## Proteome of dissected guts from adult Daphnia magna (1 to 504 of 5043)

Guts were dissected from adult water fleas (Daphnia magna) and analysed by label-free data-independent acquisition. Identities come from the Daphnia magna reference proteome only, so proteins from ingested algae or gut bacteria would not be identified.

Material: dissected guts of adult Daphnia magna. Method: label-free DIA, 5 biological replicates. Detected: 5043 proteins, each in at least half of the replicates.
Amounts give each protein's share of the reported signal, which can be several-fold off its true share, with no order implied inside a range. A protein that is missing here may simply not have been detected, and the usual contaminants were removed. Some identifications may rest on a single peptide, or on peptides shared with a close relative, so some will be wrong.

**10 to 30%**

| Gene name | Protein name |
| --- | --- |
| APZ42_014823 | Gastrotropin |

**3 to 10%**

| Symbol | Protein name |
| --- | --- |
| APZ42_014822 | Myelin P2 protein |

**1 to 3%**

| Gene name | Protein |
| --- | --- |
| APZ42_012792 | Gelsolin |
| APZ42_014825 | Gastrotropin |
| APZ42_019721 | Chymotrypsin-like protein |
| APZ42_022561 | C-type lectin ctl-mannose binding |

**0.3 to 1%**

| Symbol | Protein |
| --- | --- |
| APZ42_000364 | Glyco_hydro_18 domain-containing protein |
| APZ42_001739 | Poly(U)-specific endoribonuclease |
| APZ42_008191 | Protein disulfide-isomerase |
| APZ42_014827 | Uncharacterized protein |
| APZ42_015037 | Epididymal secretory protein E1 |
| APZ42_015977 | Cellobiohydrolase CHBI |
| APZ42_016314 | DOMON domain-containing protein |
| APZ42_016903 | ATP synthase subunit beta |
| APZ42_016912 | Lipocln_cytosolic_FA-bd_dom domain-containing protein |
| APZ42_017126 | Clip-domain serine protease |
| APZ42_017189 | Sulfotransferase family cytosolic 1B member |
| APZ42_017193 | Sulfotransferase family cytosolic 1B member |
| APZ42_018662 | Thioredoxin domain-containing protein |
| APZ42_018874 | Trypsin |
| APZ42_018876 | Trypsin |
| APZ42_019722 | Jonah 65Aiv |
| APZ42_020435 | 40S ribosomal protein S6 |
| APZ42_021173 | Cuticle protein |
| APZ42_021732 | Membrane glycoprotein lig-1 |
| APZ42_022446 | Tubulin beta chain |
| APZ42_023535 | Galectin |
| APZ42_023861 | Acetyl-CoA C-myristoyltransferase |
| APZ42_028158 | chitinase |
| APZ42_028735 | Uncharacterized protein |
| APZ42_030246 | ATP synthase subunit alpha |
| APZ42_032685 | Gram-negative bacteria-binding protein |
| APZ42_033122 | Prostaglandin D2 synthase-like protein |
| APZ42_033506 | Transgelin |
| APZ42_034372 | Neprilysin |
| APZ42_034483 | Histone domain-containing protein |
| ef1a1 | Elongation factor 1-alpha |
| EOG090X0JV9 | 40S ribosomal protein S18 |

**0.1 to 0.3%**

| Symbol | Protein name |
| --- | --- |
| APZ42_001840 | Glyceraldehyde-3-phosphate dehydrogenase |
| APZ42_002059 | Putative Malic enzyme |
| APZ42_003141 | GH18 domain-containing protein |
| APZ42_004897 | 40S ribosomal protein S2 |
| APZ42_006126 | Protein disulfide-isomerase |
| APZ42_007246 | VWFD domain-containing protein |
| APZ42_011329 | HEAT shock 70 kDa protein cognate 4 |
| APZ42_011455 | 60S ribosomal protein L10 |
| APZ42_011665 | 60S ribosomal protein L7 |
| APZ42_012031 | 14-3-3 protein epsilon |
| APZ42_012178 | Cleavage stimulation factor 64 kDa subunit |
| APZ42_012353 | 60S ribosomal protein L18 |
| APZ42_012654 | Alphabet |
| APZ42_012706 | Peptidylprolyl isomerase |
| APZ42_012790 | 40S ribosomal protein S9 |
| APZ42_012838 | 15-oxoprostaglandin 13-reductase |
| APZ42_012971 | Angiotensin-converting enzyme |
| APZ42_013123 | Vitellogenin domain-containing protein |
| APZ42_013202 | Aminopeptidase W07G4.4 |
| APZ42_013388 | Putative Basement membrane-specific heparan sulfate proteoglycan core protein |
| APZ42_013940 | Hepatocyte growth factor-like protein |
| APZ42_014655 | Peptidase S1 domain-containing protein |
| APZ42_014695 | 60S ribosomal protein L7a |
| APZ42_014873 | Putative Aminopeptidase N |
| APZ42_014978 | ATP synthase-coupling factor 6, mitochondrial |
| APZ42_015340 | Chitin-binding type-2 domain-containing protein |
| APZ42_015452 | 40S ribosomal protein S28 |
| APZ42_015493 | 60S ribosomal protein L13 |
| APZ42_015789 | Putative SEC14 protein 2 |
| APZ42_016289 | Malate dehydrogenase |
| APZ42_016539 | ADP/ATP translocase |
| APZ42_016906 | Lipocln_cytosolic_FA-bd_dom domain-containing protein |
| APZ42_017010 | Brain chitinase and chia |
| APZ42_017127 | Clip-domain serine protease |
| APZ42_017195 | Dehydrogenase/reductase SDR family member 4 |
| APZ42_017197 | DUF4789 domain-containing protein |
| APZ42_017640 | 60S ribosomal protein L12 |
| APZ42_017709 | Citrate synthase |
| APZ42_017728 | Alcohol dehydrogenase A |
| APZ42_017798 | Long-chain specific acyl-CoA dehydrogenase, mitochondrial |
| APZ42_017912 | 40S ribosomal protein S8 |
| APZ42_018064 | Cofilin/actin-depolymerizing factor |
| APZ42_018254 | Calmodulin |
| APZ42_018779 | Peritrophic matrix protein |
| APZ42_018873 | Ribosomal protein L15 |
| APZ42_018875 | Putative Ovochymase-2 |
| APZ42_018910 | Voltage-dependent anion-selective channel |
| APZ42_019106 | Putative Basement membrane-specific heparan sulfate proteoglycan core protein |
| APZ42_019312 | Alanine aminotransferase 2 |
| APZ42_019313 | Glutathione transferase |
| APZ42_019354 | 40S ribosomal protein S21 |
| APZ42_019515 | Cytoplasmatic actin |
| APZ42_019517 | Vacuolar proton pump subunit B |
| APZ42_019768 | Malic enzyme |
| APZ42_019769 | Putative Peritrophic matrix protein |
| APZ42_019802 | Guanine nucleotide-binding protein subunit beta protein |
| APZ42_019803 | 60S ribosomal protein L6 |
| APZ42_019947 | Proactivator polypeptide |
| APZ42_020149 | Calreticulin |
| APZ42_020211 | Heat shock protein 83 |
| APZ42_020540 | 40S ribosomal protein S26 |
| APZ42_020541 | Glutamate dehydrogenase |
| APZ42_020542 | Nucleoside diphosphate kinase |
| APZ42_020601 | Peroxisomal multifunctional enzyme type |
| APZ42_020697 | 116 kDa U5 small nuclear ribonucleoprotein component protein |
| APZ42_020699 | Aldehyde dehydrogenase family 8 member A1 |
| APZ42_020907 | Isocitrate dehydrogenase |
| APZ42_021636 | Membrane glycoprotein lig-1 |
| APZ42_022447 | glutathione transferase |
| APZ42_022611 | Sodium/potassium-transporting ATPase subunit alpha |
| APZ42_022724 | 40S ribosomal protein S13 |
| APZ42_022970 | Transcription factor BTF3 |
| APZ42_023159 | 40S ribosomal protein S24 |
| APZ42_023212 | Niemann-Pick C1 protein |
| APZ42_023525 | 40S ribosomal protein S14 |
| APZ42_023860 | 60S acidic ribosomal protein P2 |
| APZ42_023862 | Peroxiredoxin 1 |
| APZ42_024143 | Myosin heavy chain |
| APZ42_024195 | Cytochrome P450 3A40 |
| APZ42_024246 | 40S ribosomal protein SA |
| APZ42_024306 | C-type lectin domain family 6 member A |
| APZ42_024487 | Translationally-controlled tumor protein homolog |
| APZ42_024488 | Profilin |
| APZ42_024575 | Catalase |
| APZ42_024778 | V-type proton ATPase subunit G |
| APZ42_024903 | 40S ribosomal protein S19a |
| APZ42_024963 | Heat shock 70 kDa protein cognate |
| APZ42_025063 | 14-3-3 protein zeta/delta |
| APZ42_025534 | 40S ribosomal protein S20 |
| APZ42_025965 | 60S ribosomal protein L11 |
| APZ42_026441 | Adenylyl cyclase-associated protein 1 |
| APZ42_026541 | (S)-3-amino-2-methylpropionate transaminase |
| APZ42_026847 | 60S ribosomal protein L18a |
| APZ42_026918 | Plastin-3 |
| APZ42_027034 | Sushi domain-containing protein |
| APZ42_027369 | Eukaryotic translation initiation factor 5A |
| APZ42_027865 | 40S ribosomal protein S30 |
| APZ42_028139 | Sulfotransferase family cytosolic 1B member |
| APZ42_028163 | Carbonyl reductase (NADPH) |
| APZ42_028276 | 60S ribosomal protein L23a |
| APZ42_028520 | 3'-phosphoadenosine-5'-phosphosulfate synthase |
| APZ42_028620 | Phosphate carrier protein, mitochondrial |
| APZ42_028670 | 40S ribosomal protein S7 |
| APZ42_028773 | 60S ribosomal protein L35 |
| APZ42_028862 | Unconventional myosin-Ia |
| APZ42_029106 | 60S ribosomal protein L34 |
| APZ42_029275 | H(+)-transporting two-sector ATPase |
| APZ42_029688 | 40S ribosomal protein S3 |
| APZ42_030109 | 60S ribosomal protein L27a |
| APZ42_030366 | Vitellogenin domain-containing protein |
| APZ42_030435 | 60S ribosomal protein L14 |
| APZ42_030552 | 60S ribosomal L3-like protein |
| APZ42_030742 | Thioredoxin |
| APZ42_030836 | 40S ribosomal protein S11 |
| APZ42_030989 | Cytochrome c oxidase subunit 4 |
| APZ42_031689 | 40S ribosomal protein S27 |
| APZ42_031730 | Uncharacterized protein |
| APZ42_031944 | Malate dehydrogenase |
| APZ42_032261 | Nucleoside diphosphate kinase |
| APZ42_032290 | 40S ribosomal protein S3a |
| APZ42_032291 | Chymotrypsin BI |
| APZ42_032295 | Uncharacterized protein |
| APZ42_032630 | 40S ribosomal protein S25 |
| APZ42_033002 | Calcium-activated chloride channel regulator 4, 30 kDa form |
| APZ42_033118 | 40S ribosomal protein S16 |
| APZ42_033251 | Endoglucanase |
| APZ42_033466 | Zinc carboxypeptidase A 1 |
| APZ42_033651 | 60S ribosomal protein L23 |
| APZ42_033869 | 60S ribosomal protein L27 |
| APZ42_034294 | Elongation factor 1-beta |
| APZ42_034295 | 60 kDa heat shock protein, mitochondrial |
| EOG090X0438 | Protein disulfide-isomerase |
| EOG090X0822 | EOG090X0822 |
| EOG090X09YS | 60S ribosomal protein L5 |
| EOG090X0A8G | 60S ribosomal protein L8 |
| EOG090X0CZV | Ribosomal protein |
| EOG090X0DNU | 60S ribosomal protein L9 |
| EOG090X0F8Y | EOG090X0F8Y |
| EOG090X0I21 | 40S ribosomal protein S15a |

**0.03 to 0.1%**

| Gene | Name |
| --- | --- |
| actin | Actin |
| APZ42_000684 | ABC transporter, subfamily ABCB/MDR |
| APZ42_001605 | Uncharacterized protein |
| APZ42_001606 | Uncharacterized protein |
| APZ42_004263 | Uncharacterized protein |
| APZ42_004276 | V-type proton ATPase subunit a |
| APZ42_004297 | Xaa-Pro dipeptidase |
| APZ42_004352 | Lysosomal alpha-glucosidase |
| APZ42_004615 | Lysosomal alpha-glucosidase |
| APZ42_005326 | Uncharacterized protein |
| APZ42_005893 | Putative Glyceraldehyde-3-phosphate dehydrogenase 2 |
| APZ42_005974 | Xaa-Pro dipeptidase |
| APZ42_007003 | Sodium/potassium-transporting ATPase subunit alpha |
| APZ42_007218 | Uncharacterized protein |
| APZ42_007247 | Uncharacterized protein |
| APZ42_007546 | 40S ribosomal protein S9 |
| APZ42_008115 | Hydrolase_2 domain-containing protein |
| APZ42_008562 | T-complex protein 1 subunit theta |
| APZ42_009463 | Septin-type G domain-containing protein |
| APZ42_010249 | Vitellogenin domain-containing protein |
| APZ42_010846 | Spectrin beta chain |
| APZ42_010974 | Ribosomal protein L19 |
| APZ42_011060 | Angiotensin-converting enzyme |
| APZ42_011061 | Myosin essential light chain |
| APZ42_011066 | Chorion peroxidase |
| APZ42_011070 | Calcium-binding protein |
| APZ42_011144 | Trifunctional enzyme subunit alpha |
| APZ42_011192 | Putative Xaa-Pro dipeptidase |
| APZ42_011457 | Dihydrolipoyllysine-residue succinyltransferase component of 2-oxoglutarate dehydrogenase complex, mitochondrial |
| APZ42_011508 | Actin-related protein |
| APZ42_011509 | Obstructor-G |
| APZ42_011714 | Glutathione transferase |
| APZ42_011758 | Gamma-interferon-inducible lysosomal thiol reductase |
| APZ42_011767 | Sulfotransferase 6B1 |
| APZ42_011800 | Carbonyl reductase |
| APZ42_011832 | Chitin deacetylase 9 |
| APZ42_011966 | Luciferin 4-monooxygenase |
| APZ42_012141 | UNC93 protein |
| APZ42_012229 | Ras-related protein Rab-11A |
| APZ42_012307 | Putative Cold-shock DNA-binding family protein |
| APZ42_012357 | UDP-N-acetylhexosamine pyrophosphorylase 1-like protein |
| APZ42_012416 | NADH dehydrogenase 1 alpha subcomplex subunit 4 |
| APZ42_012568 | Uncharacterized protein |
| APZ42_012615 | Ras GTP-binding protein Rho1 |
| APZ42_012672 | Uncharacterized protein |
| APZ42_012673 | Transmembrane protein |
| APZ42_012710 | Arp2/3 complex 34 kDa subunit |
| APZ42_012835 | CCT-beta |
| APZ42_012860 | Glutaminyl-peptide cyclotransferase protein |
| APZ42_013142 | Dehydrogenase/reductase SDR family member |
| APZ42_013146 | Heme-binding protein 2 |
| APZ42_013183 | DOMON domain-containing protein |
| APZ42_013204 | Cytochrome c-2 |
| APZ42_013303 | Phosphoglycerate kinase |
| APZ42_013350 | 40S ribosomal protein S12 |
| APZ42_013386 | Beta-hexosaminidase |
| APZ42_013387 | Adenosylhomocysteinase |
| APZ42_013391 | V-type proton ATPase subunit |
| APZ42_013650 | Inorganic diphosphatase |
| APZ42_013653 | Clip-domain serine protease |
| APZ42_013663 | Glucosylceramidase |
| APZ42_013827 | Alpha-actinin, sarcomeric |
| APZ42_014157 | Cytochrome c oxidase subunit 6C |
| APZ42_014163 | Sphingosine-1-phosphate lyase |
| APZ42_014221 | Fibrillin-1 |
| APZ42_014244 | Glutathione S transferase E10 |
| APZ42_014287 | Tubulin alpha chain |
| APZ42_014290 | Tubulin alpha chain |
| APZ42_014336 | 40S ribosomal protein S23 |
| APZ42_014337 | Cytochrome c oxidase subunit |
| APZ42_014350 | Putative UDP-glucuronosyltransferase |
| APZ42_014474 | 40S ribosomal protein S29 |
| APZ42_014593 | 1,5-anhydro-D-fructose reductase |
| APZ42_014654 | Peptidase S1 domain-containing protein |
| APZ42_014828 | Uncharacterized protein |
| APZ42_014872 | Endoplasmic reticulum aminopeptidase 1 |
| APZ42_014943 | Bile acyl-CoA synthetase |
| APZ42_014982 | Actin-related protein 2 |
| APZ42_015011 | Leukotriene A(4) hydrolase |
| APZ42_015041 | Xaa-Pro aminopeptidase 1 |
| APZ42_015044 | Peptidase C51 domain-containing protein |
| APZ42_015072 | Troponin T |
| APZ42_015095 | Transmembrane protein 258 |
| APZ42_015222 | N-myc downstream regulated |
| APZ42_015251 | DnaJ subfamily A member |
| APZ42_015341 | Proteasome subunit alpha type |
| APZ42_015376 | Beta-klotho |
| APZ42_015384 | CHK domain-containing protein |
| APZ42_015422 | Serine hydroxymethyltransferase |
| APZ42_015655 | Thioredoxin domain-containing protein 17 |
| APZ42_015735 | HEAT shock protein beta-1 |
| APZ42_015785 | Alphabet |
| APZ42_015798 | Cral/trio domain-containing protein |
| APZ42_015848 | Cral/trio domain-containing protein |
| APZ42_016041 | Peptidyl-prolyl cis-trans isomerase |
| APZ42_016083 | ATP synthase subunit O, mitochondrial |
| APZ42_016098 | Kinase c delta type |
| APZ42_016106 | Protein kinase domain-containing protein |
| APZ42_016145 | Uncharacterized protein |
| APZ42_016290 | Succinate dehydrogenase [ubiquinone] flavoprotein subunit, mitochondrial |
| APZ42_016291 | Glutamine--fructose-6-phosphate transaminase (isomerizing) |
| APZ42_016310 | Juvenile hormone epoxide hydrolase |
| APZ42_016345 | Aspartate aminotransferase |
| APZ42_016406 | Sulfotransferase 6B1 |
| APZ42_016414 | CUB domain-containing protein |
| APZ42_016485 | RNA helicase |
| APZ42_016540 | Metalloendopeptidase |
| APZ42_016652 | 3-hydroxyacyl-CoA dehydrogenase type-2 |
| APZ42_016904 | Peptidyl-prolyl cis-trans isomerase |
| APZ42_017008 | Acyl-coenzyme A oxidase |
| APZ42_017134 | Clip-domain serine protease |
| APZ42_017155 | Vitelline membrane outer layer protein 1 |
| APZ42_017161 | Vitelline membrane outer layer protein 1 |
| APZ42_017257 | Cytochrome c oxidase subunit |
| APZ42_017328 | Phosphoacetylglucosamine mutase |
| APZ42_017480 | Chitin deacetylase 9 |
| APZ42_017594 | 60S ribosomal protein L13a |
| APZ42_017599 | Dolichyl-diphosphooligosaccharide--protein glycosyltransferase subunit 1 |
| APZ42_017620 | Uncharacterized protein |
| APZ42_017642 | Superoxide dismutase |
| APZ42_017795 | 60S ribosomal protein L31 |
| APZ42_017849 | HEAT shock 70 kDa protein cognate 5 |
| APZ42_017863 | 60S ribosomal protein L38 |
| APZ42_017864 | Nervana 3 |
| APZ42_017865 | Calponin |
| APZ42_017869 | Aminopeptidase NPEPL1 |
| APZ42_017887 | Very-long-chain 3-oxoacyl-CoA reductase |
| APZ42_017911 | 60S acidic ribosomal protein P0 |
| APZ42_017923 | Proteasome subunit beta |
| APZ42_017957 | Dolichyl-diphosphooligosaccharide--protein glycosyltransferase subunit 2 |
| APZ42_017995 | Serine protease |
| APZ42_018031 | Alpha-amylase |
| APZ42_018185 | Translocating chain-associated membrane protein |
| APZ42_018388 | 2-phospho-D-glycerate hydro-lyase |
| APZ42_018390 | Prohibitin |
| APZ42_018394 | 6-phosphogluconate dehydrogenase, decarboxylating |
| APZ42_018563 | Aldo-keto reductase |
| APZ42_018583 | RNA helicase |
| APZ42_018607 | 60S ribosomal protein L36 |
| APZ42_018778 | Cytochrome c oxidase subunit 5B |
| APZ42_018781 | Neb-cGP |
| APZ42_018948 | Peptidase S1 domain-containing protein |
| APZ42_019003 | Sulfide quinone reductase |
| APZ42_019005 | Putative ETHE1 protein |
| APZ42_019020 | Uncharacterized protein |
| APZ42_019355 | Heat shock protein 83 |
| APZ42_019399 | Protein disulfide-isomerase |
| APZ42_019564 | 40S ribosomal protein S17 |
| APZ42_019565 | T-complex protein 1 subunit zeta |
| APZ42_019691 | Pept_C1 domain-containing protein |
| APZ42_019734 | Chymotrypsin elastase family member 2A |
| APZ42_019847 | Signal sequence receptor subunit delta |
| APZ42_019948 | ATP synthase subunit |
| APZ42_019997 | Glutathione S-transferase S1 |
| APZ42_020050 | Phytanoyl-CoA dioxygenase |
| APZ42_020058 | Cral/trio domain-containing protein |
| APZ42_020164 | V-type proton ATPase subunit D |
| APZ42_020215 | Putative Eukaryotic translation initiation factor 4B |
| APZ42_020220 | V-type proton ATPase subunit F |
| APZ42_020279 | ATP-citrate synthase |
| APZ42_020317 | EF-hand domain-containing protein |
| APZ42_020436 | Alpha-1,4 glucan phosphorylase |
| APZ42_020437 | GTP-binding nuclear protein |
| APZ42_020439 | MD-2-related lipid-recognition protein |
| APZ42_020492 | Tubulointerstitial nephritis antigen |
| APZ42_020647 | Ribokinase |
| APZ42_020798 | Lipocalin/cytosolic fatty-acid binding domain-containing protein |
| APZ42_020866 | 10-formyltetrahydrofolate dehydrogenase |
| APZ42_020909 | Proton-translocating NAD(P)(+) transhydrogenase |
| APZ42_020911 | Death-associated protein 1 |
| APZ42_020913 | Ras GTPase-activating protein-binding protein |
| APZ42_020914 | Spectrin beta chain |
| APZ42_020921 | Putative Spectrin beta chain |
| APZ42_020990 | High affinity nuclear juvenile hormone binding protein |
| APZ42_021034 | Putative Muscle LIM protein Mlp84B |
| APZ42_021036 | Uncharacterized protein |
| APZ42_021038 | Cysteine and glycine-rich protein |
| APZ42_021387 | alpha-glucosidase |
| APZ42_021474 | Peroxiredoxin-5 |
| APZ42_021633 | All-trans-retinol 13,14-reductase |
| APZ42_021637 | Putative Secreted protein |
| APZ42_021677 | Fructose-bisphosphate aldolase |
| APZ42_021740 | Membrane glycoprotein lig-1 |
| APZ42_021839 | Aconitate hydratase, mitochondrial |
| APZ42_022011 | Uncharacterized protein |
| APZ42_022095 | Aminopeptidase |
| APZ42_022226 | Vinculin |
| APZ42_022300 | Putative Nucleoplasmin protein |
| APZ42_022407 | DOMON domain-containing protein |
| APZ42_022449 | 3'(2'),5'-bisphosphate nucleotidase |
| APZ42_022450 | Electron transfer flavoprotein subunit beta |
| APZ42_022508 | Methyltransf_11 domain-containing protein |
| APZ42_022570 | Uncharacterized protein |
| APZ42_022586 | C-type lectin domain-containing protein |
| APZ42_022725 | 60S ribosomal protein L26 |
| APZ42_022726 | Transketolase protein 2 |
| APZ42_022729 | Heat shock 70 kDa protein 4L |
| APZ42_022732 | UPF0462 protein |
| APZ42_022783 | Myosin-2 essential light chain |
| APZ42_022926 | Dihydrolipoyl dehydrogenase |
| APZ42_022969 | HABP4_PAI-RBP1 domain-containing protein |
| APZ42_022972 | Calcium-activated chloride channel regulator 2 |
| APZ42_023356 | Uncharacterized protein |
| APZ42_023370 | Nascent Polypeptide-associated complex subunit alpha |
| APZ42_023483 | Ribosomal protein L37 |
| APZ42_023577 | Dihydropteridine reductase |
| APZ42_023913 | 5_nucleotid_C domain-containing protein |
| APZ42_024008 | Glucosamine-6-phosphate isomerase |
| APZ42_024153 | Succinate-semialdehyde dehydrogenase |
| APZ42_024164 | Carbonyl reductase |
| APZ42_024301 | ATP synthase subunit d, mitochondrial |
| APZ42_024490 | Cytochrome b-c1 complex subunit 2, mitochondrial |
| APZ42_024504 | Putative Medium-chain specific acyl-CoA dehydrogenase, mitochondrial |
| APZ42_024508 | Histone H1.0-like protein |
| APZ42_024534 | 60S ribosomal protein L21 |
| APZ42_024553 | (S)-3-amino-2-methylpropionate transaminase |
| APZ42_024609 | Myosin heavy chain |
| APZ42_024669 | Endo-beta-1,4-mannanase |
| APZ42_024722 | Tetraspanin |
| APZ42_024804 | Putative Serine/arginine-rich splicing factor |
| APZ42_024849 | Peptidylprolyl isomerase |
| APZ42_025173 | Paramyosin |
| APZ42_025430 | Poly(U)-specific endoribonuclease |
| APZ42_025595 | Proteasome subunit beta |
| APZ42_025749 | 60S ribosomal L39-like protein |
| APZ42_026094 | Carboxypeptidase B |
| APZ42_026095 | Carboxypeptidase B2 |
| APZ42_026324 | Dolichyl-diphosphooligosaccharide--protein glycosyltransferase 48 kDa subunit |
| APZ42_026383 | Maltase A6 |
| APZ42_026487 | Polyadenylate-binding protein |
| APZ42_026803 | Mitochondrial-processing peptidase subunit beta |
| APZ42_026920 | 60S ribosomal protein L24 |
| APZ42_027185 | Superoxide dismutase |
| APZ42_027247 | Actin-interacting protein 1 |
| APZ42_027290 | S-formylglutathione hydrolase |
| APZ42_027426 | Thiopurine S-methyltransferase |
| APZ42_027466 | Transaldolase |
| APZ42_027626 | Ig-like domain-containing protein |
| APZ42_027908 | Myophilin |
| APZ42_028034 | Ribonucloprotein |
| APZ42_028062 | Lysine--tRNA ligase |
| APZ42_028068 | 2-hydroxyacyl-CoA lyase |
| APZ42_028115 | Succinate--CoA ligase |
| APZ42_028157 | Calnexin |
| APZ42_028324 | Glutamate--cysteine ligase |
| APZ42_028382 | Prohibitin |
| APZ42_028389 | Cytochrome b5 |
| APZ42_028521 | Carboxylic ester hydrolase |
| APZ42_028560 | Cytochrome c oxidase polypeptide Va |
| APZ42_028562 | V-type proton ATPase subunit S1 |
| APZ42_028630 | Proteasome subunit beta type-1 |
| APZ42_028674 | Cytochrome b-c1 complex subunit 6 |
| APZ42_028690 | THO complex subunit |
| APZ42_028757 | DUF4789 domain-containing protein |
| APZ42_028759 | Putative Complement C1q tumor necrosis factor-related protein 2 |
| APZ42_028774 | Staphylococcal nuclease domain-containing protein |
| APZ42_028880 | Acyl-CoA-binding domain-containing protein 7 |
| APZ42_028913 | Dodeca-satellite-binding protein 1 |
| APZ42_029162 | Ferritin |
| APZ42_029201 | Putative Elongation factor 1-delta |
| APZ42_029276 | Putative 9.2 kDa midgut protein |
| APZ42_029277 | Chloride intracellular channel exc-4 |
| APZ42_029278 | V-type proton ATPase subunit C |
| APZ42_029320 | Proteasome subunit alpha type |
| APZ42_029491 | Trifunctional enzyme subunit beta, mitochondrial |
| APZ42_029533 | 60S ribosomal L22 1-like protein |
| APZ42_029556 | Viking |
| APZ42_029557 | Putative Collagen alpha-1(XXV) chain |
| APZ42_029558 | ADP-ribosylation factor |
| APZ42_029560 | Cell division control protein 42 homolog |
| APZ42_029561 | Small ubiquitin-related modifier |
| APZ42_030247 | Troponin C |
| APZ42_030553 | Arginine kinase |
| APZ42_030647 | 60S ribosomal protein L32 |
| APZ42_030703 | Retinal dehydrogenase 1 |
| APZ42_030783 | Hydroxysteroid dehydrogenase protein 2 |
| APZ42_030795 | Serine proteinase |
| APZ42_030929 | Beta-klotho |
| APZ42_030946 | Pyruvate kinase |
| APZ42_031041 | Peroxiredoxin 1 |
| APZ42_031339 | Spectrin alpha chain |
| APZ42_031664 | Acetyl-CoA acetyltransferase, cytosolic |
| APZ42_031690 | Proliferation-associated protein 2G4 |
| APZ42_031691 | Beta-galactosidase |
| APZ42_031793 | C-1-tetrahydrofolate synthase, cytoplasmic |
| APZ42_031794 | Delta(24)-sterol reductase |
| APZ42_031874 | Microtubule-associated protein Jupiter |
| APZ42_032059 | ATP synthase subunit b |
| APZ42_032135 | Epidermal retinol dehydrogenase 2 |
| APZ42_032136 | Valyl-tRNA synthetase |
| APZ42_032144 | Pollen-specific leucine-rich repeat |
| APZ42_032145 | Alkaline phosphatase |
| APZ42_032263 | Thioredoxin domain-containing protein 5 |
| APZ42_032598 | Testin |
| APZ42_032602 | Chitotriosidase-1 |
| APZ42_032631 | High mobility group protein DSP1 |
| APZ42_032729 | 40S ribosomal protein S10 |
| APZ42_032855 | L-lactate dehydrogenase |
| APZ42_032932 | Protein Z-dependent protease inhibitor |
| APZ42_033050 | Carboxylic ester hydrolase |
| APZ42_033197 | Cytochrome-b5 reductase |
| APZ42_033282 | 60S ribosomal protein L30 |
| APZ42_033385 | Juvenile hormone epoxide hydrolase |
| APZ42_033465 | Cathepsin L |
| APZ42_033657 | CCDC66 domain-containing protein |
| APZ42_033768 | Uncharacterized protein |
| APZ42_033774 | Hematopoietic prostaglandin D synthase |
| APZ42_033974 | Carboxypeptidase A4 |
| APZ42_033976 | Carboxypeptidase B |
| APZ42_033978 | VWFD domain-containing protein |
| APZ42_034075 | Vesicle-fusing ATPase |
| APZ42_034296 | 10 kDa heat shock protein, mitochondrial |
| APZ42_034333 | Cytosolic non-specific dipeptidase |
| APZ42_034338 | Phospholipid scramblase |
| EOG090X00BY | EOG090X00BY |
| EOG090X03O4 | DSec61alpha |
| EOG090X0BEK | ATP synthase subunit gamma |
| EOG090X0BSC | Triosephosphate isomerase |
| EOG090X0DWF | Signal peptidase complex catalytic subunit SEC11 |
| EOG090X0EJY | Rho GDP-dissociation inhibitor 3 |
| EOG090X0EPM | Translocon-associated protein subunit beta |
| EOG090X0F26 | MANF/CDNF-like protein |
| EOG090X0FA0 | EOG090X0FA0 |
| EOG090X0IZN | 60S ribosomal protein L35a |
| EOG090X0JXG | EOG090X0JXG |
| EOG090X0KAT | Dolichyl-diphosphooligosaccharide--protein glycosyltransferase subunit DAD1 |
| EOG090X0RAK | Protein transport protein Sec61 subunit beta |

Fatty acid-binding proteins, annotated as gastrotropin and myelin P2 protein, lead the list, followed by digestive serine proteases (trypsins, chymotrypsin-like and Jonah proteases) and carbohydrate-degrading enzymes such as chitinases and a cellobiohydrolase. Pattern-recognition proteins including a C-type lectin, a galectin and a Gram-negative bacteria-binding protein point to immune activity at the gut surface. Ribosomal proteins and chaperones are abundant, consistent with an actively secreting epithelium.